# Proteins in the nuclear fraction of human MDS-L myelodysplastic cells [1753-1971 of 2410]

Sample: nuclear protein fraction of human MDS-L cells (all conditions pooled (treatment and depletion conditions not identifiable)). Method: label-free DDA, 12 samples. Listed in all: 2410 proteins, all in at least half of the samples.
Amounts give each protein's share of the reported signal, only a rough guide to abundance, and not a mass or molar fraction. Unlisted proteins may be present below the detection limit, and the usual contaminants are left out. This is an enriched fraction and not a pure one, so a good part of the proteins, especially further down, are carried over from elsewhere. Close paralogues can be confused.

| symbol | name | amount (ppm) | detected in | known location |
| --- | --- | --- | --- | --- |
| RPAP1 | RNA polymerase II-associated protein 1 | 66 | 7/12 | nucleus |
| BMP2K | BMP-2-inducible protein kinase | 66 | 12/12 | nucleus |
| PDE12 | 2',5'-phosphodiesterase 12 | 66 | 9/12 | mitochondrion |
| ADPRS | ADP-ribosylhydrolase ARH3 | 66 | 12/12 | nucleus and cytoplasm |
| NDUFV1 | NADH dehydrogenase [ubiquinone] flavoprotein 1, mitochondrial | 66 | 12/12 | mitochondrion |
| BAG5 | BAG family molecular chaperone regulator 5 | 66 | 12/12 |  |
| ZNF146 | Zinc finger protein OZF | 66 | 12/12 | nucleus |
| GOLGB1 | Golgin subfamily B member 1 | 66 | 12/12 | Golgi |
| CD2AP | CD2-associated protein | 65 | 11/12 | cytoplasm and cytoskeleton |
| WAC | WW domain-containing adapter protein with coiled-coil | 65 | 8/12 | nucleus |
| MPST | 3-mercaptopyruvate sulfurtransferase | 65 | 9/12 | cytoplasm and mitochondrion |
| PYGB | Glycogen phosphorylase, brain form | 65 | 12/12 |  |
| PMPCA | Mitochondrial-processing peptidase subunit alpha | 65 | 9/12 | mitochondrion |
| PES1 | Pescadillo homolog | 65 | 8/12 | nucleus and nucleolus |
| MAT2A | S-adenosylmethionine synthase isoform type-2 | 65 | 9/12 |  |
| SPAG9 | C-Jun-amino-terminal kinase-interacting protein 4 | 65 | 10/12 | cytoplasm and perinuclear region |
| TACC3 | Transforming acidic coiled-coil-containing protein 3 | 65 | 12/12 | cytoplasm and cytoskeleton |
| PREB | Guanine nucleotide-exchange factor SEC12 | 65 | 9/12 | endoplasmic reticulum and nucleus |
| VPS26B | Vacuolar protein sorting-associated protein 26B | 65 | 11/12 | cytoplasm and membrane |
| DCXR | L-xylulose reductase | 65 | 12/12 | membrane |
| GLYR1 | Cytokine-like nuclear factor N-PAC | 65 | 10/12 | nucleus and chromosome |
| HK1 | Hexokinase-1 | 65 | 12/12 | mitochondrion and cytoplasm |
| SDF4 | 45 kDa calcium-binding protein | 65 | 11/12 | Golgi and cytoplasm |
| VIRMA | Protein virilizer homolog | 65 | 12/12 | nucleus and nucleoplasm |
| GBE1 | 1,4-alpha-glucan-branching enzyme | 65 | 11/12 |  |
| RPRD2 | Regulation of nuclear pre-mRNA domain-containing protein 2 | 64 | 12/12 |  |
| FLII | Protein flightless-1 homolog | 64 | 12/12 | nucleus and cytoplasm |
| COASY | Bifunctional coenzyme A synthase | 64 | 12/12 | cytoplasm and mitochondrion |
| RTCA | RNA 3'-terminal phosphate cyclase | 64 | 12/12 | nucleus and nucleoplasm |
| DDX20 | Probable ATP-dependent RNA helicase DDX20 | 64 | 12/12 | cytoplasm and nucleus |
| TBCB | Tubulin-folding cofactor B | 64 | 11/12 | cytoplasm and cytoskeleton |
| ANKRD27 | Ankyrin repeat domain-containing protein 27 | 64 | 7/12 | early endosome and late endosome |
| NMD3 | 60S ribosomal export protein NMD3 | 64 | 10/12 | cytoplasm and nucleus |
| TLE3 | Transducin-like enhancer protein 3 | 63 | 8/12 | nucleus |
| STAT5B | Signal transducer and activator of transcription 5B | 63 | 11/12 | cytoplasm and nucleus |
| TCOF1 | Treacle protein | 63 | 12/12 | nucleus and nucleolus |
| ACAP1 | Arf-GAP with coiled-coil, ANK repeat and PH domain-containing protein 1 | 63 | 11/12 | recycling endosome membrane |
| FGD3 | FYVE, RhoGEF and PH domain-containing protein 3 | 63 | 12/12 | cytoplasm and cytoskeleton |
| SEPHS1 | Selenide, water dikinase 1 | 63 | 12/12 | cell membrane and nucleus |
| LUC7L3 | Luc7-like protein 3 | 63 | 12/12 | nucleus |
| MTIF2 | Translation initiation factor IF-2, mitochondrial | 63 | 8/12 | mitochondrion |
| DDX51 | ATP-dependent RNA helicase DDX51 | 63 | 8/12 | nucleus and nucleolus |
| ABCF3 | ATP-binding cassette sub-family F member 3 | 63 | 7/12 |  |
| TOMM34 | Mitochondrial import receptor subunit TOM34 | 63 | 11/12 | cytoplasm and mitochondrion |
| ZNF622 | Cytoplasmic 60S subunit biogenesis factor ZNF622 | 63 | 10/12 | cytoplasm and nucleus |
| PGRMC1 | Membrane-associated progesterone receptor component 1 | 63 | 11/12 | microsome membrane and smooth endoplasmic reticulum membrane |
| PSMD13 | 26S proteasome non-ATPase regulatory subunit 13 | 63 | 11/12 |  |
| PRPF38A | Pre-mRNA-splicing factor 38A | 62 | 11/12 | nucleus |
| UBXN1 | UBX domain-containing protein 1 | 62 | 12/12 | cytoplasm |
| POLD1 | DNA polymerase delta catalytic subunit | 62 | 12/12 | nucleus |
| LYPLA2 | Acyl-protein thioesterase 2 | 62 | 11/12 | cytoplasm |
| ZNF787 | Zinc finger protein 787 | 62 | 11/12 | nucleus |
| EIF1AD | Probable RNA-binding protein EIF1AD | 62 | 8/12 | nucleus |
| PHF6 | PHD finger protein 6 | 61 | 10/12 | nucleus and nucleolus |
| RPP30 | Ribonuclease P protein subunit p30 | 61 | 11/12 | nucleus and nucleolus |
| ADRM1 | Proteasomal ubiquitin receptor ADRM1 | 61 | 12/12 | cytoplasm and nucleus |
| WRNIP1 | ATPase WRNIP1 | 61 | 10/12 | nucleus and cytoplasm |
| RDX | Radixin | 61 | 12/12 | cell membrane and cytoplasm |
| CNOT9 | CCR4-NOT transcription complex subunit 9 | 61 | 12/12 | nucleus and cytoplasm |
| TACO1 | Translational activator of cytochrome c oxidase 1 | 61 | 12/12 | mitochondrion |
| HNRNPH2 | Heterogeneous nuclear ribonucleoprotein H2 | 61 | 11/12 | nucleus and nucleoplasm |
| REPS1 | RalBP1-associated Eps domain-containing protein 1 | 61 | 9/12 | membrane and clathrin-coated pit |
| UTP14A | U3 small nucleolar RNA-associated protein 14 homolog A | 61 | 12/12 | nucleus and nucleolus |
| MAX | Protein max | 61 | 10/12 | nucleus and cell projection |
| ELOA | Elongin-A | 61 | 9/12 | nucleus |
| WBP11 | WW domain-binding protein 11 | 61 | 11/12 | nucleus and cytoplasm |
| KCNAB2 | Voltage-gated potassium channel subunit beta-2 | 60 | 12/12 | cytoplasm and membrane |
| H2BC14/H2BC15/H2BC9/… | Histone H2B type 1-M | 60 | 11/12 | nucleus and chromosome |
| NCAPG | Condensin complex subunit 3 | 60 | 10/12 | nucleus and cytoplasm |
| CRNKL1 | Crooked neck-like protein 1 | 60 | 11/12 | nucleus |
| PPP4C | Serine/threonine-protein phosphatase 4 catalytic subunit | 60 | 12/12 | cytoplasm and nucleus |
| OXR1 | Oxidation resistance protein 1 | 60 | 9/12 | mitochondrion |
| OSBPL9 | Oxysterol-binding protein-related protein 9 | 60 | 10/12 | late endosome membrane and Golgi |
| NDUFV2 | NADH dehydrogenase [ubiquinone] flavoprotein 2, mitochondrial | 59 | 9/12 | mitochondrion |
| LARP4B | La-related protein 4B | 59 | 12/12 | cytoplasm and cytosol |
| MIA3 | Transport and Golgi organization protein 1 homolog | 59 | 12/12 | endoplasmic reticulum |
| ACTR2 | Actin-related protein 2 | 59 | 10/12 | cytoplasm and cytoskeleton |
| COLGALT1 | Procollagen galactosyltransferase 1 | 59 | 11/12 | endoplasmic reticulum |
| IDH1 | Isocitrate dehydrogenase [NADP] cytoplasmic | 59 | 11/12 | cytoplasm and cytosol |
| ADD1 | Alpha-adducin | 59 | 11/12 | cytoplasm and cytoskeleton |
| CARHSP1 | Calcium-regulated heat-stable protein 1 | 59 | 12/12 | cytoplasm and p-body |
| ERP29 | Endoplasmic reticulum resident protein 29 | 58 | 11/12 | endoplasmic reticulum and melanosome |
| LIG3 | DNA ligase 3 | 58 | 10/12 | mitochondrion and nucleus |
| EPHX1 | Epoxide hydrolase 1 | 58 | 7/12 | microsome membrane and endoplasmic reticulum |
| CCDC47 | PAT complex subunit CCDC47 | 58 | 11/12 | endoplasmic reticulum and rough endoplasmic reticulum membrane |
| TSG101 | Tumor susceptibility gene 101 protein | 58 | 9/12 | cytoplasm and early endosome membrane |
| ZMYM2 | Zinc finger MYM-type protein 2 | 58 | 9/12 | nucleus |
| SLC29A1 | Equilibrative nucleoside transporter 1 | 58 | 8/12 | basolateral cell membrane and apical cell membrane |
| TIA1 | Cytotoxic granule associated RNA binding protein TIA1 | 58 | 12/12 | nucleus and cytoplasm |
| RBM19 | Probable RNA-binding protein 19 | 58 | 12/12 | nucleus and nucleolus |
| PELP1 | Proline-, glutamic acid- and leucine-rich protein 1 | 58 | 9/12 | nucleus and nucleolus |
| PQBP1 | Polyglutamine-binding protein 1 | 58 | 12/12 | nucleus and cytoplasmic granule |
| ACSF3 | Malonate--CoA ligase ACSF3, mitochondrial | 57 | 10/12 | mitochondrion |
| FOXJ3 | Forkhead box protein J3 | 57 | 11/12 | nucleus |
| FAM98A | Protein FAM98A | 57 | 7/12 |  |
| ZNF574 | Zinc finger protein 574 | 57 | 10/12 | nucleus |
| GLMN | Glomulin | 57 | 12/12 |  |
| CMC2 | COX assembly mitochondrial protein 2 homolog | 57 | 9/12 | mitochondrion |
| AHCYL1 | S-adenosylhomocysteine hydrolase-like protein 1 | 57 | 10/12 | endoplasmic reticulum and cytoplasm |
| CDK2 | Cyclin-dependent kinase 2 | 57 | 12/12 | cytoplasm and cytoskeleton |
| EPN1 | Epsin-1 | 57 | 12/12 | cytoplasm and cell membrane |
| PEA15 | Astrocytic phosphoprotein PEA-15 | 57 | 10/12 | cytoplasm |
| SMPD4 | Sphingomyelin phosphodiesterase 4 | 57 | 10/12 | endoplasmic reticulum and Golgi |
| DGLUCY | D-glutamate cyclase, mitochondrial | 57 | 6/12 | mitochondrion |
| BOD1L1 | Biorientation of chromosomes in cell division protein 1-like 1 | 57 | 10/12 | chromosome |
| PRCC | Proline-rich protein PRCC | 57 | 12/12 | nucleus |
| CRTC1 | CREB-regulated transcription coactivator 1 | 56 | 9/12 | cytoplasm and nucleus |
| PHACTR4 | Phosphatase and actin regulator 4 | 56 | 8/12 | cytoplasm and cell projection |
| RPL13 | Large ribosomal subunit protein eL13 | 56 | 9/12 | cytoplasm |
| TRAM1 | Translocating chain-associated membrane protein 1 | 56 | 9/12 | endoplasmic reticulum |
| TOX | Thymocyte selection-associated high mobility group box protein TOX | 56 | 8/12 | nucleus |
| ZMYND8 | MYND-type zinc finger-containing chromatin reader ZMYND8 | 56 | 11/12 | nucleus and chromosome |
| AAGAB | Alpha- and gamma-adaptin-binding protein p34 | 56 | 8/12 | cytoplasm and cytosol |
| BIRC6 | Dual E2 ubiquitin-conjugating enzyme/E3 ubiquitin-protein ligase BIRC6 | 56 | 9/12 | Golgi and endosome |
| DDX52 | Probable ATP-dependent RNA helicase DDX52 | 56 | 12/12 | nucleus and nucleolus |
| NFXL1 | NF-X1-type zinc finger protein NFXL1 | 55 | 12/12 | membrane |
| WARS2 | Tryptophan--tRNA ligase, mitochondrial | 55 | 12/12 | mitochondrion |
| PDLIM2 | PDZ and LIM domain protein 2 | 55 | 12/12 | cytoplasm and nucleus |
| PRKCB | Protein kinase C beta type | 55 | 10/12 | cytoplasm and nucleus |
| TAB1 | TGF-beta-activated kinase 1 and MAP3K7-binding protein 1 | 55 | 11/12 | cytoplasm and cytosol |
| EIF4A2 | Eukaryotic initiation factor 4A-II | 55 | 8/12 |  |
| RBM12 | RNA-binding protein 12 | 55 | 9/12 | nucleus |
| CDKN2AIP | CDKN2A-interacting protein | 54 | 11/12 | nucleus and nucleoplasm |
| ARMC6 | Armadillo repeat-containing protein 6 | 54 | 10/12 |  |
| MTHFD1L | Monofunctional C1-tetrahydrofolate synthase, mitochondrial | 54 | 11/12 | mitochondrion |
| ARHGAP35 | Rho GTPase-activating protein 35 | 54 | 12/12 | cytoplasm and cytoskeleton |
| UBE2L6 | Ubiquitin/ISG15-conjugating enzyme E2 L6 | 54 | 10/12 |  |
| TAF4 | Transcription initiation factor TFIID subunit 4 | 54 | 6/12 | nucleus |
| BCR | Breakpoint cluster region protein | 54 | 10/12 | postsynaptic density and cell projection |
| SUCLG2 | Succinate--CoA ligase [GDP-forming] subunit beta, mitochondrial | 54 | 12/12 | mitochondrion |
| AARS2 | Alanine--tRNA ligase, mitochondrial | 54 | 12/12 | mitochondrion |
| CPS1 | Carbamoyl-phosphate synthase [ammonia], mitochondrial | 54 | 10/12 | mitochondrion and nucleus |
| ABI3 | ABI gene family member 3 | 54 | 10/12 | cytoplasm |
| MYO9B | Unconventional myosin-IXb | 53 | 11/12 | cytoplasm and cell cortex |
| ARFGAP3 | ADP-ribosylation factor GTPase-activating protein 3 | 53 | 11/12 | cytoplasm and Golgi |
| TAMM41 | Phosphatidate cytidylyltransferase, mitochondrial | 53 | 9/12 | mitochondrion |
| CCDC86 | Coiled-coil domain-containing protein 86 | 53 | 11/12 | nucleus and chromosome |
| TBC1D5 | TBC1 domain family member 5 | 53 | 9/12 | endosome membrane and cytoplasmic vesicle |
| GALNT7 | N-acetylgalactosaminyltransferase 7 | 53 | 11/12 | Golgi |
| DDX39A | ATP-dependent RNA helicase DDX39A | 53 | 12/12 | nucleus and cytoplasm |
| ACSL1 | Long-chain-fatty-acid--CoA ligase 1 | 53 | 11/12 | mitochondrion and peroxisome |
| TBRG4 | FAST kinase domain-containing protein 4 | 53 | 11/12 | mitochondrion |
| NOL9 | Polynucleotide 5'-hydroxyl-kinase NOL9 | 53 | 11/12 | nucleus and nucleolus |
| RUFY1 | RUN and FYVE domain-containing protein 1 | 53 | 12/12 | early endosome membrane |
| SMAD3 | Mothers against decapentaplegic homolog 3 | 53 | 7/12 | cytoplasm and nucleus |
| TSN | Translin | 53 | 11/12 | cytoplasm and nucleus |
| RAB1B/RAB1C | Ras-related protein Rab-1B | 53 | 11/12 | cytoplasm and membrane |
| BTK | Tyrosine-protein kinase BTK | 53 | 12/12 | cytoplasm and cell membrane |
| PDP1 | [Pyruvate dehydrogenase [acetyl-transferring]]-phosphatase 1, mitochondrial | 53 | 7/12 | mitochondrion |
| XAB2 | Pre-mRNA-splicing factor SYF1 | 53 | 12/12 | nucleus |
| HGS | Hepatocyte growth factor-regulated tyrosine kinase substrate | 52 | 12/12 | cytoplasm and early endosome membrane |
| WDR6 | tRNA (34-2'-O)-methyltransferase regulator WDR6 | 52 | 7/12 | cytoplasm |
| ACADS | Short-chain specific acyl-CoA dehydrogenase, mitochondrial | 52 | 11/12 | mitochondrion |
| CAT | Catalase | 52 | 11/12 | peroxisome |
| GSS | Glutathione synthetase | 52 | 9/12 |  |
| PUM3 | Pumilio homolog 3 | 52 | 12/12 | nucleus and nucleolus |
| LAS1L | Ribosomal biogenesis protein LAS1L | 52 | 12/12 | nucleus and nucleolus |
| ATAD2 | ATPase family AAA domain-containing protein 2 | 52 | 7/12 | nucleus |
| SPCS2 | Signal peptidase complex subunit 2 | 52 | 12/12 | endoplasmic reticulum |
| HGH1 | Protein HGH1 homolog | 52 | 11/12 |  |
| TRIM24 | Transcription intermediary factor 1-alpha | 52 | 12/12 | nucleus and cytoplasm |
| MED1 | Mediator of RNA polymerase II transcription subunit 1 | 52 | 12/12 | nucleus |
| PTPN23 | Tyrosine-protein phosphatase non-receptor type 23 | 52 | 12/12 | nucleus and cytoplasm |
| NELFA | Negative elongation factor A | 51 | 9/12 | nucleus |
| PRKCQ | Protein kinase C theta type | 51 | 12/12 | cytoplasm and cell membrane |
| RNASEH2B | Ribonuclease H2 subunit B | 51 | 12/12 | nucleus |
| EIF3J | Eukaryotic translation initiation factor 3 subunit J | 51 | 11/12 | cytoplasm |
| ZFAND2B | AN1-type zinc finger protein 2B | 51 | 11/12 | endoplasmic reticulum |
| SMARCAD1 | SWI/SNF-related matrix-associated actin-dependent regulator of chromatin subfamily A containing DEAD/H box 1 | 51 | 8/12 | nucleus and chromosome |
| GMFB | Glia maturation factor beta | 51 | 9/12 |  |
| RAD21 | Double-strand-break repair protein rad21 homolog | 51 | 10/12 | nucleus and chromosome |
| GIT2 | ARF GTPase-activating protein GIT2 | 50 | 11/12 |  |
| GTF3C2 | General transcription factor 3C polypeptide 2 | 50 | 8/12 | nucleus |
| ASNS | Asparagine synthetase [glutamine-hydrolyzing] | 50 | 12/12 |  |
| MRPS9 | Small ribosomal subunit protein uS9m | 50 | 9/12 | mitochondrion |
| MED8 | Mediator of RNA polymerase II transcription subunit 8 | 50 | 7/12 | nucleus |
| MRPL1 | Large ribosomal subunit protein uL1m | 50 | 12/12 | mitochondrion |
| SIPA1 | Signal-induced proliferation-associated protein 1 | 50 | 12/12 | nucleus and cytoplasm |
| RPA3 | Replication protein A 14 kDa subunit | 50 | 12/12 | nucleus |
| GAMT | Guanidinoacetate N-methyltransferase | 50 | 8/12 |  |
| EIF4E2 | Eukaryotic translation initiation factor 4E type 2 | 50 | 9/12 | cytoplasm and p-body |
| CDS2 | Phosphatidate cytidylyltransferase 2 | 50 | 11/12 | endoplasmic reticulum |
| WASHC4 | WASH complex subunit 4 | 50 | 12/12 | early endosome |
| NUP188 | Nucleoporin NUP188 | 50 | 11/12 | nucleus and nuclear pore complex |
| CSTF3 | Cleavage stimulation factor subunit 3 | 50 | 12/12 | nucleus |
| IDE | Insulin-degrading enzyme | 50 | 11/12 | cytoplasm and cytosol |
| STAT5A | Signal transducer and activator of transcription 5A | 50 | 11/12 | cytoplasm and nucleus |
| TUBG1/TUBG2 | Tubulin gamma-1 chain | 49 | 11/12 | cytoplasm and cytoskeleton |
| SURF6 | Surfeit locus protein 6 | 49 | 7/12 | nucleus and nucleoplasm |
| IPO4 | Importin-4 | 49 | 12/12 | cytoplasm and nucleus |
| CPSF7 | Cleavage and polyadenylation specificity factor subunit 7 | 49 | 11/12 | nucleus and cytoplasm |
| NFYA | Nuclear transcription factor Y subunit alpha | 49 | 7/12 | nucleus |
| BZW1 | eIF5-mimic protein 2 | 49 | 12/12 |  |
| PIGK | GPI-anchor transamidase | 49 | 7/12 | endoplasmic reticulum |
| MSH6 | DNA mismatch repair protein Msh6 | 49 | 12/12 | nucleus and chromosome |
| ATP6V1E1/ATP6V1E2 | V-type proton ATPase subunit E 1 | 49 | 7/12 | apical cell membrane and cytoplasmic vesicle |
| MSH2 | DNA mismatch repair protein Msh2 | 49 | 12/12 | nucleus and chromosome |
| NOMO2/NOMO3/NOMO1 | BOS complex subunit NOMO2 | 49 | 12/12 | endoplasmic reticulum |
| UNC45A | Protein unc-45 homolog A | 48 | 11/12 | cytoplasm and perinuclear region |
| IRGQ | Immunity-related GTPase family Q protein | 48 | 9/12 | lysosome and cytoplasmic vesicle |
| MOGS | Mannosyl-oligosaccharide glucosidase | 48 | 12/12 | endoplasmic reticulum |
| MFF | Mitochondrial fission factor | 48 | 8/12 | mitochondrion and peroxisome |
| POLR2I | DNA-directed RNA polymerase II subunit RPB9 | 48 | 9/12 | nucleus and nucleolus |
| WASHC2C | WASH complex subunit 2C | 48 | 10/12 | early endosome membrane and cell membrane |
| OTUB1 | Ubiquitin thioesterase OTUB1 | 48 | 8/12 | cytoplasm |
| NCK1 | SH2/SH3 adapter protein NCK1 | 47 | 8/12 | cytoplasm and endoplasmic reticulum |
| CUL1 | Cullin-1 | 47 | 12/12 |  |
| PTK2B | Protein-tyrosine kinase 2-beta | 47 | 10/12 | cytoplasm and perinuclear region |
| CUL4A | Cullin-4A | 47 | 11/12 |  |
| RBBP5 | Retinoblastoma-binding protein 5 | 47 | 7/12 | nucleus |
| TRIP12 | E3 ubiquitin-protein ligase TRIP12 | 47 | 12/12 | nucleus and nucleoplasm |
| UGDH | UDP-glucose 6-dehydrogenase | 47 | 10/12 |  |
| NKRF | NF-kappa-B-repressing factor | 47 | 11/12 | nucleus and nucleolus |
| NELFCD | Negative elongation factor C/D | 47 | 8/12 | nucleus |
| FCHO1 | F-BAR domain only protein 1 | 47 | 7/12 | membrane and clathrin-coated pit |
| GCLC | Glutamate--cysteine ligase catalytic subunit | 47 | 9/12 |  |
| PRPSAP2 | Phosphoribosyl pyrophosphate synthase-associated protein 2 | 47 | 8/12 |  |
| SDAD1 | Protein SDA1 homolog | 46 | 10/12 | nucleus and nucleolus |
| ALDH16A1 | Aldehyde dehydrogenase family 16 member A1 | 46 | 10/12 |  |